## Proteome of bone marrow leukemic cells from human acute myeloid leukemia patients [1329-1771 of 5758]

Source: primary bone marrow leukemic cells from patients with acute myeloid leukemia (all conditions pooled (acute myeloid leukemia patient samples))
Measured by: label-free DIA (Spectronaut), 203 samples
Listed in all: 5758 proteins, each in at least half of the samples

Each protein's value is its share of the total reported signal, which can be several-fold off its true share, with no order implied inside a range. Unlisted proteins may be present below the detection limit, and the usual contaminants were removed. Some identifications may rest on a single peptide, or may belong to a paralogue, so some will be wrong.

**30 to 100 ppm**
Alanine--tRNA ligase, cytoplasmic (AARS1); ATP-binding cassette sub-family E member 1 (ABCE1); ATP-binding cassette sub-family F member 1 (ABCF1); Complex I assembly factor ACAD9, mitochondrial (ACAD9); Short-chain specific acyl-CoA dehydrogenase, mitochondrial (ACADS); Arf-GAP with coiled-coil, ANK repeat and PH domain-containing protein 2 (ACAP2); Acyl-coenzyme A thioesterase 1 (ACOT1); Acyl-coenzyme A thioesterase 13 (ACOT13); Malonate--CoA ligase ACSF3, mitochondrial (ACSF3); Long-chain-fatty-acid--CoA ligase 1 (ACSL1); Acetyl-coenzyme A synthetase 2-like, mitochondrial (ACSS1); Adenosine deaminase (ADA); Disintegrin and metalloproteinase domain-containing protein 10 (ADAM10); Double-stranded RNA-specific adenosine deaminase (ADAR); Alpha-adducin (ADD1); Gamma-adducin (ADD3); ADP-ribosylhydrolase ARH3 (ADPRS); Aminoacyl tRNA synthase complex-interacting multifunctional protein 1 (AIMP1); Aminoacyl tRNA synthase complex-interacting multifunctional protein 2 (AIMP2); Aldo-keto reductase family 1 member B1 (AKR1B1); Aldo-keto reductase family 1 member C3 (AKR1C3); Delta-aminolevulinic acid dehydratase (ALAD).
Delta-1-pyrroline-5-carboxylate synthase (ALDH18A1); Aldehyde dehydrogenase X, mitochondrial (ALDH1B1); Delta-1-pyrroline-5-carboxylate dehydrogenase, mitochondrial (ALDH4A1); Succinate-semialdehyde dehydrogenase, mitochondrial (ALDH5A1); AMP deaminase 2 (AMPD2); Aminopeptidase N (ANPEP); AP-2 complex subunit alpha-1 (AP2A1); AP-2 complex subunit sigma (AP2S1); AP-3 complex subunit sigma-1 (AP3S1); MICOS complex subunit MIC27 (APOOL); DCC-interacting protein 13-alpha (APPL1); Rho GTPase-activating protein 25 (ARHGAP25); Rho GTPase-activating protein 4 (ARHGAP4); Rho guanine nucleotide exchange factor 6 (ARHGEF6); Histone chaperone ASF1A (ASF1A); Set1/Ash2 histone methyltransferase complex subunit ASH2 (ASH2L); V-type proton ATPase subunit S1 (ATP6AP1); V-type proton ATPase subunit F (ATP6V1F); BPTF-associated chromatin complex component 1 (BACC1); Tyrosine-protein kinase BAZ1B (BAZ1B); Bleomycin hydrolase (BLMH); Biogenesis of lysosome-related organelles complex 1 subunit 2 (BLOC1S2).
Lys-63-specific deubiquitinase BRCC36 (BRCC3); Ribosome biogenesis protein BRX1 homolog (BRIX1); eIF5-mimic protein 1 (BZW2); Uncharacterized protein C11orf98 (C11orf98); Calpain-2 catalytic subunit (CAPN2); Caspase-1 (CASP1); Caspase-3 (CASP3); Calpastatin (CAST); Caveolae-associated protein 2 (CAVIN2); Coiled-coil domain-containing protein 12 (CCDC12); CD2 antigen cytoplasmic tail-binding protein 2 (CD2BP2); Platelet glycoprotein 4 (CD36); Cyclin-dependent kinase 11B (CDK11B); Phosphatidate cytidylyltransferase 2 (CDS2); CUGBP Elav-like family member 2 (CELF2); Ceramide synthase 2 (CERS2); Charged multivesicular body protein 4a (CHMP4A); Anamorsin (CIAPIN1); CDGSH iron-sulfur domain-containing protein 1 (CISD1); Clathrin interactor 1 (CLINT1); Methylosome subunit pICln (CLNS1A); ATP-dependent Clp protease proteolytic subunit, mitochondrial (CLPP).
Putative lipid scramblase CLPTM1 (CLPTM1); Clusterin (CLU); CKLF-like MARVEL transmembrane domain-containing protein 3 (CMTM3); Protein cornichon homolog 4 (CNIH4); Collagen alpha-1(I) chain (COL1A1); Procollagen galactosyltransferase 1 (COLGALT1); Coatomer subunit gamma-1 (COPG1); COP9 signalosome complex subunit 3 (COPS3); COP9 signalosome complex subunit 6 (COPS6); Coatomer subunit zeta-1 (COPZ1); Atypical kinase COQ8A, mitochondrial (COQ8A); Cytochrome c oxidase assembly protein COX20, mitochondrial (COX20); Cleavage and polyadenylation specificity factor subunit 7 (CPSF7); Cold shock domain-containing protein E1 (CSDE1); Cystatin-F (CST7); Cleavage stimulation factor subunit 2 (CSTF2); Di-N-acetylchitobiase (CTBS); Transcriptional repressor CTCF (CTCF); Beta-catenin-like protein 1 (CTNNBL1); RNA polymerase-associated protein CTR9 homolog (CTR9); Lysosomal protective protein (CTSA); Cullin-3 (CUL3).
Spliceosome-associated protein CWC15 homolog (CWC15); Cytochrome b5 (CYB5A); NADH-cytochrome b5 reductase 1 (CYB5R1); Plasma membrane ascorbate-dependent reductase CYBRD1 (CYBRD1); Death-associated protein 1 (DAP); Dynactin subunit 1 (DCTN1); dCTP pyrophosphatase 1 (DCTPP1); Putative hydrolase DDAH2 (DDAH2); DNA damage-binding protein 1 (DDB1); Probable ATP-dependent RNA helicase DDX23 (DDX23); ATP-dependent RNA helicase DDX3X (DDX3X); D-glutamate cyclase, mitochondrial (DGLUCY); Dematin (DMTN); DnaJ homolog subfamily A member 2 (DNAJA2); DnaJ homolog subfamily B member 1 (DNAJB1); Deoxyribonuclease-2-alpha (DNASE2); Dedicator of cytokinesis protein 2 (DOCK2); Docking protein 3 (DOK3); Dipeptidyl peptidase 3 (DPP3); Protein dpy-30 homolog (DPY30); Dual specificity protein phosphatase 3 (DUSP3); Cytoplasmic dynein 1 light intermediate chain 1 (DYNC1LI1).
Ethylmalonyl-CoA decarboxylase (ECHDC1); Enoyl-CoA delta isomerase 2 (ECI2); Enhancer of mRNA-decapping protein 4 (EDC4); EH domain-containing protein 3 (EHD3); Etoposide-induced protein 2.4 homolog (EI24); Eukaryotic translation initiation factor 2 subunit 2 (EIF2S2); Eukaryotic translation initiation factor 2 subunit 3 (EIF2S3); Eukaryotic translation initiation factor 3 subunit I (EIF3I); Eukaryotic translation initiation factor 3 subunit K (EIF3K); Eukaryotic translation initiation factor 3 subunit L (EIF3L); Eukaryotic initiation factor 4A-II (EIF4A2); Eukaryotic translation initiation factor 4E (EIF4E); Eukaryotic translation initiation factor 5B (EIF5B); Engulfment and cell motility protein 1 (ELMO1); Engulfment and cell motility protein 2 (ELMO2); Endonuclease domain-containing 1 protein (ENDOD1); Transcription and mRNA export factor ENY2 (ENY2); Epoxide hydrolase 1 (EPHX1); Bifunctional glutamate/proline--tRNA ligase (EPRS1); Epidermal growth factor receptor substrate 15 (EPS15); Epidermal growth factor receptor substrate 15-like 1 (EPS15L1); Endoplasmic reticulum-Golgi intermediate compartment protein 1 (ERGIC1).
Endoplasmic reticulum metallopeptidase 1 (ERMP1); Protein EVI2B (EVI2B); Junctional adhesion molecule A (F11R); FAS-associated factor 2 (FAF2); Fibulin-1 (FBLN1); Farnesyl pyrophosphate synthase (FDPS); Peptidyl-prolyl cis-trans isomerase FKBP11 (FKBP11); Peptidyl-prolyl cis-trans isomerase FKBP3 (FKBP3); Protein flightless-1 homolog (FLII); Flotillin-2 (FLOT2); Far upstream element-binding protein 3 (FUBP3); Frataxin, mitochondrial (FXN); Lysosomal alpha-glucosidase (GAA); Galactokinase (GALK1); Glycine--tRNA ligase (GARS1); Trifunctional purine biosynthetic protein adenosine-3 (GART); 1,4-alpha-glucan-branching enzyme (GBE1); GIMAP1-GIMAP5 readthrough (GIMAP1-GIMAP5); GTPase IMAP family member 4 (GIMAP4); Golgi-associated plant pathogenesis-related protein 1 (GLIPR2); Glutaredoxin-3 (GLRX3); Glutaredoxin-related protein 5, mitochondrial (GLRX5).
Cytokine-like nuclear factor N-PAC (GLYR1); GMP reductase 2 (GMPR2); Aspartate aminotransferase, cytoplasmic (GOT1); Phospholipid hydroperoxide glutathione peroxidase GPX4 (GPX4); GrpE protein homolog 1, mitochondrial (GRPEL1); Eukaryotic peptide chain release factor GTP-binding subunit ERF3B (GSPT2); GTP-binding protein 4 (GTPBP4); Glycogenin-1 (GYG1); Glutamyl-tRNA(Gln) amidotransferase subunit C, mitochondrial (H0YIV9); GDH/6PGL endoplasmic bifunctional protein (H6PD); Tyrosine-protein kinase HCK (HCK); Haloacid dehalogenase-like hydrolase domain-containing 5 (HDHD5); Hexokinase-3 (HK3); HLA class II histocompatibility antigen, DP alpha 1 chain (HLA-DPA1); Heterogeneous nuclear ribonucleoprotein H2 (HNRNPH2); Haptoglobin (HP); Estradiol 17-beta-dehydrogenase 11 (HSD17B11); Heat shock factor protein 1 (HSF1); Heat shock protein 105 kDa (HSPH1); Protein HTATIP2 (HTATIP2); Isocitrate dehydrogenase [NAD] subunit gamma, mitochondrial (IDH3G); Insulin-like growth factor 2 mRNA-binding protein 2 (IGF2BP2).
Immunoglobulin kappa variable 2-28 (IGKV2-28); Protein Red (IK); DNA-binding protein Ikaros (IKZF1); Interleukin-18 (IL18); Scaffold protein ILK (ILK); Phosphatidylinositol 3,4,5-trisphosphate 5-phosphatase 1 (INPP5D); Ras GTPase-activating-like protein IQGAP2 (IQGAP2); Interferon regulatory factor 2-binding protein 2 (IRF2BP2); Pre-mRNA-splicing factor ISY1 homolog (ISY1); Inosine triphosphate pyrophosphatase (ITPA); Jupiter microtubule associated homolog 1 (JPT1); Jupiter microtubule associated homolog 2 (JPT2); Histone acetyltransferase KAT2B (KAT2B); Alpha-ketoglutarate dehydrogenase component 4 (KGD4); Kinesin-like protein KIF2A (KIF2A); Serine beta-lactamase-like protein LACTB, mitochondrial (LACTB); EKC/KEOPS complex subunit LAGE3 (LAGE3); Lymphocyte cytosolic protein 2 (LCP2); Galectin-9B (LGALS9B/LGALS9C); Leucyl-cystinyl aminopeptidase (LNPEP); Endoplasmic reticulum junction formation protein lunapark (LNPK); Leucine-rich repeat-containing protein 47 (LRRC47).
Leucine-rich repeat flightless-interacting protein 1 (LRRFIP1); U6 snRNA-associated Sm-like protein LSm1 (LSM1); Luc7-like protein 3 (LUC7L3); Cell growth-regulating nucleolar protein (LYAR); Acyl-protein thioesterase 2 (LYPLA2); Beta-mannosidase (MANBA); Microtubule-associated protein 1S (MAP1S); Microtubule-associated protein 4 (MAP4); Mitogen-activated protein kinase 14 (MAPK14); Microtubule-associated protein RP/EB family member 2 (MAPRE2); Membrane-bound acylglycerophosphatidylinositol O-acyltransferase MBOAT7 (MBOAT7); Methylcrotonoyl-CoA carboxylase beta chain, mitochondrial (MCCC2); Malignant T-cell-amplified sequence 1 (MCTS1); Methionine aminopeptidase 2 (METAP2); Protein MIX23 (MIX23); MOB kinase activator 1B (MOB1B); 55 kDa erythrocyte membrane protein (MPP1); Large ribosomal subunit protein bL17m (MRPL17); Large ribosomal subunit protein mL37 (MRPL37); Large ribosomal subunit protein mL54 (MRPL54); Large ribosomal subunit protein mL62 (MRPL58); Large ribosomal subunit protein bL9m (MRPL9).
Small ribosomal subunit protein bS16m (MRPS16); Small ribosomal subunit protein mS22 (MRPS22); Small ribosomal subunit protein mS23 (MRPS23); DNA mismatch repair protein Msh2 (MSH2); Cytochrome b (MT-CYB); Myb-binding protein 1A (MYBBP1A); c-Myc-binding protein (MYCBP); Unconventional myosin-If (MYO1F); Marginal zone B- and B1-cell-specific protein (MZB1); Nucleosome assembly protein 1-like 1 (NAP1L1); RNA cytidine acetyltransferase (NAT10); Nuclear cap-binding protein subunit 1 (NCBP1); Neutrophil cytosol factor 4 (NCF4); Nicastrin (NCSTN); NADH dehydrogenase [ubiquinone] 1 alpha subcomplex subunit 5 (NDUFA5); NADH dehydrogenase [ubiquinone] 1 alpha subcomplex subunit 7 (NDUFA7); NADH dehydrogenase [ubiquinone] 1 beta subcomplex subunit 11, mitochondrial (NDUFB11); NADH dehydrogenase [ubiquinone] 1 beta subcomplex subunit 8, mitochondrial (NDUFB8); NADH dehydrogenase [ubiquinone] 1 subunit C2 (NDUFC2); NADH dehydrogenase [ubiquinone] iron-sulfur protein 6, mitochondrial (NDUFS6); Magnesium-dependent phosphatase 1 (NEDD8-MDP1); Serine/threonine-protein kinase Nek9 (NEK9).
Neudesin (NENF); Nuclear factor NF-kappa-B p105 subunit (NFKB1); Protein NipSnap homolog 1 (NIPSNAP1); Omega-amidase NIT2 (NIT2); Glycylpeptide N-tetradecanoyltransferase 1 (NMT1); H/ACA ribonucleoprotein complex subunit 3 (NOP10); Nuclear protein localization protein 4 homolog (NPLOC4); Nuclear respiratory factor 1 (NRF1); Cytosolic purine 5'-nucleotidase (NT5C2); Nucleobindin-1 (NUCB1); U8 snoRNA-decapping enzyme (NUDT16); ADP-sugar pyrophosphatase (NUDT5); Nuclear pore complex protein Nup107 (NUP107); Nuclear pore complex protein Nup155 (NUP155); Nuclear pore complex protein Nup160 (NUP160); Nuclear pore complex protein Nup205 (NUP205); Nuclear pore glycoprotein p62 (NUP62); Nuclear pore complex protein Nup98-Nup96 (NUP98); Dynamin-like GTPase OPA1, mitochondrial (OPA1); tRNA N6-adenosine threonylcarbamoyltransferase (OSGEP); Inactive ubiquitin thioesterase OTULINL (OTULINL); Mitochondrial inner membrane protein OXA1L (OXA1L).
Platelet-activating factor acetylhydrolase IB subunit beta (PAFAH1B1); Serine/threonine-protein kinase PAK 2 (PAK2); Gamma-parvin (PARVG); Pre-B-cell leukemia transcription factor-interacting protein 1 (PBXIP1); Pterin-4-alpha-carbinolamine dehydratase (PCBD1); Platelet endothelial cell adhesion molecule (PECAM1); Peflin (PEF1); Phosphoribosylformylglycinamidine synthase (PFAS); Prefoldin subunit 2 (PFDN2); Phosphoglycerate kinase 2 (PGK2); Phosphoinositide 3-kinase adapter protein 1 (PIK3AP1); Presequence protease, mitochondrial (PITRM1); Putative phospholipase B-like 2 (PLBD2); 5'-3' exonuclease PLD3 (PLD3); 5'-3' exonuclease PLD4 (PLD4); Plectin (PLEC); Phosphomevalonate kinase (PMVK); Protein O-glucosyltransferase 1 (POGLUT1); Polymerase delta-interacting protein 2 (POLDIP2); DNA-directed RNA polymerases I and III subunit RPAC1 (POLR1C); DNA-directed RNA polymerase II subunit RPB2 (POLR2B); DNA-directed RNA polymerase II subunit RPB4 (POLR2D).
Phosphopantothenate--cysteine ligase (PPCS); Peptidyl-prolyl cis-trans isomerase D (PPID); Protein phosphatase 1F (PPM1F); Protein phosphatase 1G (PPM1G); Serine/threonine-protein phosphatase PP1-gamma catalytic subunit (PPP1CC); Phostensin (PPP1R18); Serine/threonine-protein phosphatase 2A 55 kDa regulatory subunit B alpha isoform (PPP2R2A); Serine/threonine-protein phosphatase 4 catalytic subunit (PPP4C); Serine/threonine-protein phosphatase 6 regulatory subunit 1 (PPP6R1); Palmitoyl-protein thioesterase 1 (PPT1); Polyglutamine-binding protein 1 (PQBP1); PRA1 family protein 2 (PRAF2); Perforin-1 (PRF1); cAMP-dependent protein kinase type II-alpha regulatory subunit (PRKAR2A); Protein kinase C beta type (PRKCB); U4/U6 small nuclear ribonucleoprotein Prp3 (PRPF3); Ribose-phosphate pyrophosphokinase 1 (PRPS1); Phosphoribosyl pyrophosphate synthase-associated protein 2 (PRPSAP2); Proteasome subunit beta type-7 (PSMB7); 26S proteasome regulatory subunit 6A (PSMC3); 26S proteasome regulatory subunit 10B (PSMC6); 26S proteasome non-ATPase regulatory subunit 10 (PSMD10).
26S proteasome non-ATPase regulatory subunit 11 (PSMD11); 26S proteasome non-ATPase regulatory subunit 3 (PSMD3); 26S proteasome non-ATPase regulatory subunit 6 (PSMD6); 26S proteasome non-ATPase regulatory subunit 9 (PSMD9); Transcriptional activator protein Pur-alpha (PURA); Pseudouridylate synthase 1 homolog (PUS1); Glutamine--tRNA ligase (QARS1); Dihydropteridine reductase (QDPR); KH domain-containing RNA-binding protein QKI (QKI); Ras-related protein Rab-18 (RAB18); Ras-related protein Rab-21 (RAB21); Ras-related protein Rab-5A (RAB5A); Ras-related protein Rab-6A (RAB6A); Rab5 GDP/GTP exchange factor (RABGEF1); Geranylgeranyl transferase type-2 subunit alpha (RABGGTA); Rab-like protein 3 (RABL3); DNA repair protein RAD50 (RAD50); mRNA export factor RAE1 (RAE1); Ras-related protein Ral-B (RALB); Ras-related protein Rap-2b (RAP2B); RNA-binding protein 10 (RBM10); Splicing factor 45 (RBM17).
Replication protein A 70 kDa DNA-binding subunit (RPA1); Ribulose-phosphate 3-epimerase (RPE); Large ribosomal subunit protein eL36 (RPL36); Regulation of nuclear pre-mRNA domain-containing protein 1B (RPRD1B); Small ribosomal subunit protein eS10 (RPS10-NUDT3); Small ribosomal subunit protein uS19 (RPS15); Ribosomal protein S6 kinase alpha-1 (RPS6KA1); Ribosome-binding protein 1 (RRBP1); RRP12-like protein (RRP12); Ribosome biogenesis regulatory protein homolog (RRS1); RNA-splicing ligase RtcB homolog (RTCB); SUMO-activating enzyme subunit 1 (SAE1); U4/U6.U5 tri-snRNP-associated protein 1 (SART1); Spliceosome associated factor 3, U4/U6 recycling protein (SART3); SAM and SH3 domain-containing protein 3 (SASH3); Protein SEC13 homolog (SEC13); Protein transport protein Sec23A (SEC23A); Protein transport protein Sec24C (SEC24C); Protein transport protein Sec61 subunit gamma (SEC61G); Translocation protein SEC62 (SEC62); Selenoprotein F (SELENOF); Selenoprotein H (SELENOH).
Selenide, water dikinase 1 (SEPHS1); Serpin B9 (SERPINB9); Alpha-2-antiplasmin (SERPINF2); Splicing factor 1 (SF1); Splicing factor 3B subunit 5 (SF3B5); SH3 domain-binding protein 1 (SH3BP1); Endophilin-B1 (SH3GLB1); SH3 domain-containing kinase-binding protein 1 (SH3KBP1); Paired amphipathic helix protein Sin3a (SIN3A); Tricarboxylate transport protein, mitochondrial (SLC25A1); Electrogenic aspartate/glutamate antiporter SLC25A13, mitochondrial (SLC25A13); Mitochondrial glutamate carrier 1 (SLC25A22); Amino acid transporter heavy chain SLC3A2 (SLC3A2); SWI/SNF-related matrix-associated actin-dependent regulator of chromatin subfamily A member 2 (SMARCA2); SWI/SNF-related matrix-associated actin-dependent regulator of chromatin subfamily D member 2 (SMARCD2); SWI/SNF-related matrix-associated actin-dependent regulator of chromatin subfamily E member 1 (SMARCE1); Structural maintenance of chromosomes protein 3 (SMC3); Structural maintenance of chromosomes flexible hinge domain-containing protein 1 (SMCHD1); Synaptosomal-associated protein 29 (SNAP29); Alpha-synuclein (SNCA); U5 small nuclear ribonucleoprotein 40 kDa protein (SNRNP40); Small nuclear ribonucleoprotein Sm D1 (SNRPD1).
SNW domain-containing protein 1 (SNW1); Sorting nexin-12 (SNX12); Sorting nexin-2 (SNX2); Sorting nexin-5 (SNX5); Protein SON (SON); Sorbitol dehydrogenase (SORD); Spectrin beta chain, erythrocytic (SPTB); Serine palmitoyltransferase 1 (SPTLC1); Serine/arginine repetitive matrix protein 2 (SRRM2); Serine/arginine-rich splicing factor 5 (SRSF5); Signal transducer and activator of transcription 1-alpha/beta (STAT1); Signal transducer and activator of transcription 5A (STAT5A); Serine/threonine-protein kinase 10 (STK10); Serine/threonine-protein kinase 26 (STK26); Succinate--CoA ligase [ADP-forming] subunit beta, mitochondrial (SUCLA2); SURP and G-patch domain-containing protein 2 (SUGP2); Protein SGT1 homolog (SUGT1); Sulfotransferase 1A1 (SULT1A1); Inactive C-alpha-formylglycine-generating enzyme 2 (SUMF2); Transcription elongation factor SPT6 (SUPT6H); ATP-dependent RNA helicase SUPV3L1, mitochondrial (SUPV3L1); Synaptogyrin-1 (SYNGR1).
Antigen peptide transporter 1 (TAP1); Transferrin receptor protein 1 (TFRC); Thymocyte nuclear protein 1 (THYN1); Cytotoxic granule associated RNA binding protein TIA1 (TIA1); Nucleolysin TIAR (TIAL1); TIP41-like protein (TIPRL); Transmembrane 9 superfamily member 2 (TM9SF2); Transmembrane emp24 domain-containing protein 2 (TMED2); Transmembrane emp24 domain-containing protein 7 (TMED7); Transmembrane protein 126A (TMEM126A); Transmembrane protein 256 (TMEM256); Cell cycle control protein 50A (TMEM30A); Tropomodulin-3 (TMOD3); Tropomyosin alpha-1 chain (TPM1); TRAF3-interacting JNK-activating modulator (TRAF3IP3); Trafficking protein particle complex subunit 3 (TRAPPC3); E3 ubiquitin-protein ligase TRIM21 (TRIM21); E3 ubiquitin-protein ligase TRIM22 (TRIM22); E3 ubiquitin/ISG15 ligase TRIM25 (TRIM25); Tubulin beta-3 chain (TUBB3); Tubulin beta-6 chain (TUBB6); Tubulin gamma-1 chain (TUBG1).
Ubiquitin-like modifier-activating enzyme 6 (UBA6); Ubiquitin-like modifier-activating enzyme 7 (UBA7); Ubiquitin-associated domain-containing protein 2 (UBAC2); Ubiquitin-conjugating enzyme E2 A (UBE2A); Ubiquitin-conjugating enzyme E2 D3 (UBE2D3/UBE2D2); Ubiquitin/ISG15-conjugating enzyme E2 L6 (UBE2L6); Ubiquilin-1 (UBQLN1); UBX domain-containing protein 4 (UBXN4); E3 UFM1-protein ligase 1 (UFL1); Ubiquitin-fold modifier 1 (UFM1); Regulator of nonsense transcripts 1 (UPF1); General vesicular transport factor p115 (USO1); Vesicle-associated membrane protein 7 (VAMP7); Vesicle-associated membrane protein-associated protein B/C (VAPB); Proto-oncogene vav (VAV1); Vacuolar protein sorting-associated protein VTA1 homolog (VTA1); Actin-binding protein WASF2 (WASF2); WW domain-binding protein 11 (WBP11); pre-mRNA 3' end processing protein WDR33 (WDR33); Methylosome protein WDR77 (WDR77); Exportin-1 (XPO1); Exportin-7 (XPO7).
5'-3' exoribonuclease 2 (XRN2); Zinc finger CCCH-type antiviral protein 1 (ZC3HAV1); Zinc finger protein 22 (ZNF22).